Homo sapiens PNPLA4 Patatin-like phospholipase domain-containing protein 4

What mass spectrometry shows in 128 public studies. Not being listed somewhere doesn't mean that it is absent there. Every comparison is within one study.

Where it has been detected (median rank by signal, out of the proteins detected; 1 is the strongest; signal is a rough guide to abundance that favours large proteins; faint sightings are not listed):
* PEO1 cells — no. 1300 of 6300 (1 study)
* NCI-H292 cells — no. 1400 of 2000 (1 study)
* PSN1 cells — no. 2900 of 8900 (1 study)
* HMy2.C1R cells — no. 2700 of 7700 (1 study)
* temporal artery — no. 2000 of 4200 (1 study)
* induced neurons — no. 2600 of 6400 (3 studies, 2000 to 5500)
* HCC1937 cells — no. 2100 of 4100 (1 study)
* MDA-MB-415 cells — no. 2200 of 4000 (1 study)
* occipital artery — no. 2200 of 4200 (1 study)
* retinal pigment epithelium — no. 3000 of 7100 (1 study)
* cardiac organoids — no. 2100 of 3400 (1 study)
* VCaP cells — no. 3000 of 6300 (2 studies, 2200 to 3800)
* iPSC-derived cardiomyocytes — no. 3500 of 8500 (2 studies, 2300 to 4600)
* CD4+ T cells — no. 3300 of 7700 (1 study)
* cultured adipocytes — no. 3000 of 6000 (1 study)
* anterior lens capsule — no. 2900 of 5500 (1 study)
* embryonic stem cells — no. 3200 of 6000 (2 studies, 2900 to 3500)
* iPSC-derived retinal pigment epithelium — no. 3600 of 7600 (1 study)
* iPSC-derived macrophages — no. 4000 of 9100 (1 study)
* HT-1080 cells — no. 3800 of 8200 (1 study)
* placenta barrier model — no. 3700 of 7200 (1 study)
* transplanted colon organoids — no. 3600 of 6700 (1 study)
* BT-20 cells — no. 3400 of 6000 (2 studies, 2300 to 4500)
* IMR-90 cells — no. 4000 of 8500 (1 study)
* iPSC-derived neurons — no. 4000 of 8100 (3 studies, 2300 to 4000)
* skin organoid epidermis — no. 3700 of 7100 (1 study)
* OV231 cells — no. 3800 of 7200 (1 study)
* LNCaP cells — no. 3600 of 6400 (4 studies, 2700 to 4500)
* patient-derived tumoroids — no. 3700 of 6600 (1 study)
* induced pluripotent stem cells — no. 4300 of 8800 (4 studies, 3700 to 6200)
* left ventricle — no. 3300 of 5000 (1 study)
* SW1463 cells — no. 4400 of 8600 (1 study)
* skin tumor — no. 3800 of 6500 (1 study)
* LS1034 cells — no. 4200 of 7900 (1 study)
* colorectal cancer organoids — no. 3900 of 6400 (1 study)
* MDA-MB-231 cells — no. 4100 of 7100 (2 studies, 3000 to 5200)
* proximal tubular epithelial cells — no. 3900 of 6400 (1 study)
* MCF10A cells — no. 4100 of 7200 (3 studies, 4000 to 4500)
* A549 cells (Homo sapiens with Influenza A virus) — no. 4500 of 8600 (1 study)
* heart left ventricle — no. 4100 of 6800 (2 studies, 3700 to 4400)
* EGI-1 cells — no. 3800 of 5800 (1 study)
* head and neck squamous cell carcinoma tumor — no. 4800 of 9200 (1 study)
* HepG2 cells — no. 4500 of 8200 (9 studies, middle half 4000 to 4900)
* HMC3 cells — no. 4500 of 8200 (1 study)
* Huh7 cells — no. 4600 of 8200 (3 studies, 4500 to 5400)
* colon organoids — no. 4400 of 7500 (1 study)
* RKO cells — no. 4000 of 5900 (1 study)
* HUVEC — no. 4000 of 6000 (1 study)
* N/TERT-1 keratinocytes — no. 4300 of 6900 (1 study)
* A549 cells (Homo sapiens with Human adenovirus C serotype 5) — no. 3900 of 5600 (1 study)
* PC-3 cells — no. 4700 of 8300 (2 studies, 4600 to 4800)
* iPSC-derived cardiac cells — no. 4400 of 6800 (1 study)
* HEK293 cells — no. 4900 of 8200 (3 studies, 3500 to 5600)
* SW480 cells — no. 5000 of 8500 (3 studies, 4400 to 6100)
* HaCaT cells — no. 5100 of 9000 (2 studies, 4600 to 5600)
* HEK293T cells — no. 4800 of 7800 (1 study)
* OVCAR-3 cells — no. 5100 of 8700 (2 studies, 3400 to 6700)
* mammary xenograft tumor (Homo sapiens with Mus musculus) — no. 5000 of 8300 (1 study)
* KM12C cells — no. 4500 of 6800 (1 study)
* U2OS cells — no. 5300 of 9300 (2 studies, 4500 to 6200)
* TT cells — no. 5000 of 8100 (1 study)
* kidney tubular epithelial cells — no. 5400 of 9200 (1 study)
* RC-K8 cells — no. 5000 of 7800 (1 study)
* prostate cancer organoids — no. 4800 of 7100 (1 study)
* prostate cancer cells — no. 5800 of 9600 (1 study)
* SW620 cells — no. 5300 of 7900 (1 study)
* SK-MEL-28 cells — no. 6300 of 11000 (1 study)
* embryoid bodies — no. 5900 of 9500 (1 study)
* iPSC-derived dopaminergic neurons — no. 5700 of 8800 (1 study)
* iPSC-derived neural cells — no. 5700 of 8300 (1 study)
* ovarian tumor — no. 6200 of 8900 (1 study)
* LS180 cells — no. 7000 of 11000 (1 study)
* Merkel cell carcinoma xenograft tumor (Homo sapiens with Mus musculus) — no. 7300 of 11000 (1 study)
* MDA-MB-468 cells — no. 7500 of 11000 (1 study)

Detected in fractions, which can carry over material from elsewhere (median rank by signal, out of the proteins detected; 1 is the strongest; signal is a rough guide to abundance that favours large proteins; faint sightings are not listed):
* SH-SY5Y cells, mitochondria — no. 460 of 3000 (1 study)
* P493-6 cells, membranes — no. 540 of 2700 (1 study)

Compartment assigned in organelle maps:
* mitochondrion — U2OS cells, NCI-H2009 cells, liver, SGBS adipocytes, iNeurons, A549 cells

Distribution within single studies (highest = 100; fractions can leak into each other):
* pleura cancer cell lines 100, biliary tract cancer cell lines 57, ovary cancer cell lines 46, prostate cancer cell lines 43, down to autonomic ganglia cancer cell lines 9
* HCC1937 cells 100, HCC1954 cells 60, SK-BR-3 cells 53, LCC2 cells 51, down to HCC1569 cells 31
* MDA-MB-157 cells 100, SUM149PT cells 93, BT-20 cells 86, CAL-51 cells 77, down to MCF7 cells 41
* HCC1937 cells 100, MDA-MB-231 cells 86, MDA-MB-453 cells 68, SUM185PE cells 67, down to BT-549 cells 32
* MOLT-14 cells 100, MN-60 cells 88, COG-LL-356h cells 74, MHH-CALL-2 cells 74, down to MOLT-16 cells 5
* HuH-6 cells 100, HepG2 cells 45, PLC/PRF/5 cells 39, SNU-182 cells 33, down to HuH-1 cells 5
* Huh-6 cells 100, HepG2 cells 45, PLC/PRF/5 cells 39, SNU-182 cells 33, down to HuH-1 cells 5

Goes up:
* shRPL3 with RPL3L expression vs parental RPL3-expressing cells, both with doxycycline for 8 days [human AC16 cardiomyocyte cell line cells]: 1.7-fold (n=3)
* EBV infection (4 days) vs uninfected [primary B cells isolated from human peripheral blood and cultured]: 1.6-fold (n=3)
* EBV infection (7 days) vs uninfected [primary B cells isolated from human peripheral blood and cultured]: 1.5-fold (n=3)
* EBV infection (14 days) vs uninfected [primary B cells isolated from human peripheral blood and cultured]: 1.7-fold (n=3)
* EBV infection (28 days) vs uninfected [primary B cells isolated from human peripheral blood and cultured]: 1.8-fold (n=3)
* rosiglitazone vs solvent control [adipocytes differentiated in culture from stromal vascular fraction cells of human subcutaneous adipose tissue]: 4.4-fold (n=7)
* embryoid body differentiation vs undifferentiated stem cells [embryoid bodies differentiated from human H9 embryonic stem cells vs human H9 embryonic stem cells]: 1.6-fold (n=3)
* narciclasine (24 h) vs DMSO [human HMC3 microglial cells]: 2-fold (n=3)
* Torin2 (24 h) vs DMSO [human HMC3 microglial cells]: 1.9-fold (n=3)
* serum starvation (0.01% FBS, 1 day) vs complete medium [proliferative early-passage human IMR90 lung fibroblasts]: 1.7-fold (n=3)
* Ngn2-induced neurons (18 days) vs hiPSCs [human hiPSC-derived Ngn2-induced neurons vs human hiPSCs]: 5-fold (n=2)
* day 2 vs day 0 of neuronal differentiation [H9 human embryonic stem cells differentiating into induced neurons by NGN2 induction]: 1.6-fold (n=2)
* day 4 vs day 0 of neuronal differentiation [H9 human embryonic stem cells differentiating into induced neurons by NGN2 induction]: 1.6-fold (n=2)
* day 6 vs day 0 of neuronal differentiation [H9 human embryonic stem cells differentiating into induced neurons by NGN2 induction]: 1.4-fold (n=2)
* day 8 vs day 0 of neuronal differentiation [H9 human embryonic stem cells differentiating into induced neurons by NGN2 induction]: 1.5-fold (n=2); this study has 3 more such comparisons
* 9 days of differentiation vs undifferentiated iPSCs [human iPSC-derived NGN2-induced glial-free excitatory neurons (igNeurons) differentiated from iPSCs]: 3.5-fold (n=3)
* day 40 neurons vs undifferentiated iPSCs [human iPSC-derived NGN2-induced glial-free excitatory neurons (igNeurons) differentiated from iPSCs]: 3.7-fold (n=3)
* day 7 of neuronal induction vs undifferentiated iPSCs [human iPSC-derived cells carrying doxycycline-inducible NGN2, cultured feeder-free]: 1.8-fold (n=3)
* day 14 of neuronal induction vs undifferentiated iPSCs [human iPSC-derived cells carrying doxycycline-inducible NGN2, cultured feeder-free]: 1.9-fold (n=3)
* iPSC 201B7 vs parental dermal fibroblasts [human induced pluripotent stem cells 201B7 vs human dermal fibroblasts HDF1388 in culture]: 3.3-fold (n=3)
* day 60 vs day 5 of maturation, wild type [human iPSC-derived cardiomyocytes]: 3.6-fold (n=3)
* day 10 of neuronal differentiation vs undifferentiated iPSCs [human KOLF2.1J iPSCs differentiated into neurons in culture]: 1.6-fold (n=5)
* day 14 of neuronal differentiation vs undifferentiated iPSCs [human KOLF2.1J iPSCs differentiated into neurons in culture]: 1.6-fold (n=5)
* day 21 of neuronal differentiation vs undifferentiated iPSCs [human KOLF2.1J iPSCs differentiated into neurons in culture]: 1.7-fold (n=5)
* day 13 of differentiation vs day 0 iPSCs [human Ff-I01 iPSCs differentiated into hepatocyte-like cells in 2D culture]: 1.6-fold (n=3)
* imatinib-resistant ImR vs parental K562, both drug-free [human K562 chronic myeloid leukemia cells and their imatinib-resistant derivative ImR]: 1.3-fold (n=4)
* palbociclib (7 days) vs DMSO, in serum-containing medium [human MDA-MB-231 breast cancer cells]: 1.4-fold (n=2)
* palbociclib (7 days) vs DMSO, serum-free medium for the last 24 h [human MDA-MB-231 breast cancer cells]: 1.4-fold (n=3)
* DOT1L inhibitor plus EZH2 inhibitor vs DMSO [human OCI-Ly18 diffuse large B cell lymphoma cells]: 1.7-fold (n=4)
* DOT1L inhibitor plus EZH2 inhibitor vs DMSO [human OCI-Ly8 diffuse large B cell lymphoma cells]: 1.5-fold (n=4)
* doxycycline-induced CDS2 knockout vs DMSO vehicle [human OMM2.5 uveal melanoma cells expressing Cas9 with a doxycycline-inducible CDS2 sgRNA]: 1.4-fold (n=3)
* day 59 duct-like organoids vs day 13 pancreatic progenitors [pancreatic cells differentiated in vitro from human embryonic stem cell line HUES8]: 1.6-fold (n=3)
* signet ring carcinoma cells vs non-cancerous epithelial cells [laser-microdissected cells from formalin-fixed prostate tissue of a patient with signet ring cell carcinoma]: 1.9-fold (n=3)
* ZNF217 knockout vs wild type [human RC-K8 lymphoma cell clones]: 1.4-fold (n=4)
* 10 µM TBBPA vs DMSO (8 days) [in vitro differentiated human SGBS adipocytes]: 2.6-fold (n=4)
* 10 µM TCBPA vs DMSO (8 days) [in vitro differentiated human SGBS adipocytes]: 4.1-fold (n=4)
* retinoic acid in 10% FBS for 6 days vs undifferentiated [human SH-SY5Y neuroblastoma cells]: 2.4-fold (n=3)
* differentiation for 10 days vs undifferentiated, wild type [human SH-SY5Y neuroblastoma cells]: 2.9-fold (n=3)
* Pladienolide B (1.5 nM, 48 h) vs untreated [human SW620 colorectal adenocarcinoma cells]: 1.3-fold (n=3)
* 2% DMSO vs N2B27 medium without DMSO [human naive pluripotent stem cells differentiated in 2D culture toward trophectoderm]: 2.1-fold

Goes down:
* prototypic OROV BeAn infection vs mock [brain organoids derived from human induced pluripotent stem cells]: 1.5-fold (n=3)
* 3D culture vs 2D culture [human C3A hepatocellular carcinoma cells]: 2.6-fold (n=3)
* differentiated cells vs stem cells [differentiated epithelial cells of human colon organoids grown in vitro vs stem cells of human colon organoids grown in vitro]: 1.6-fold (n=3)
* cortical organoids (IDMA medium) vs undifferentiated iPSCs [10-week cortical organoids differentiated from human induced pluripotent stem cells vs human induced pluripotent stem cells (UCLiOO017-A-1 line)]: quantified only in iPSC (n=3)
* elesclomol with CuCl2 vs vehicle (DMSO) [human HT-1080 fibrosarcoma cells]: 1.5-fold (n=3)
* 25 µM mitragynine (24 h) vs DMSO vehicle [human HT-29 colorectal adenocarcinoma cells]: 1.5-fold (n=5)
* replicative senescent vs proliferative [NP-40-insoluble fraction of human IMR90 lung fibroblasts]: 4.1-fold (n=4)
* replicative senescent vs proliferative, both ATP-supplemented [NP-40-insoluble fraction of human IMR90 lung fibroblasts]: 3.7-fold (n=4)
* hydrogen peroxide (2 h, lysed 24 h later) vs untreated [proliferative early-passage human IMR90 lung fibroblasts]: 1.9-fold (n=3)
* replicative senescent vs proliferative cells [human IMR90 lung fibroblasts]: 3.4-fold (n=4)
* replicative senescence vs proliferative [human IMR90 lung fibroblasts]: 6-fold (n=4)
* replicative senescence vs proliferative, both treated with 8 uM Bortezomib for 4 h [human IMR90 lung fibroblasts]: 4.8-fold (n=4)
* iPSC-derived endothelial cells (day 21) vs undifferentiated iPSCs [human iPSC-derived endothelial cells vs human induced pluripotent stem cells]: 2.5-fold (n=3)
* compound T (48 h) vs DMSO [human LNCaP cells]: 1.5-fold (n=3)
* STAU1 knockdown vs control [human RD embryonal rhabdomyosarcoma cells]: 2-fold (n=3)
* 48 h after enzymatic dissociation vs undissociated monolayer [human induced pluripotent stem cell-derived retinal pigment epithelium monolayers]: 1.4-fold (n=3)
* 500 nM decitabine vs untreated [human SKOV3-IP1 ovarian cancer cells]: 2.3-fold (n=3)

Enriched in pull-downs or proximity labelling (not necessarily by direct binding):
* N3pSof probe (100 µM) vs DMSO [probe-labelled protein enrichments from human HEK293T cells]: quantified only in N3pSof 100 µM (n=4)
* N3pSof probe (200 µM) vs DMSO [probe-labelled protein enrichments from human HEK293T cells]: quantified only in N3pSof 200 µM (n=4)
* proN6pA probe (100 µM) vs DMSO [probe-labelled protein enrichments from human HEK293T cells]: quantified only in proN6pA 100 µM (n=4)
* 3D spheres enriched for cancer stem cells vs adherent 2D culture [primary high-grade serous ovarian cancer cells derived from patient ascites and cultured ex vivo]: 2.5-fold (n=10)

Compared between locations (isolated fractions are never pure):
* membrane/organelle fraction vs cytosol, resting cells [Homo sapiens CD4+ T cells]: 3.1-fold higher (n=3)
* HepG2 cells vs PH5CH hepatocytes [Homo sapiens]: 2.9-fold higher (n=3)
* MoVes vs small EVs [extracellular vesicles from human MDA-MB-231 breast cancer cells]: quantified only in MoVes (n=3)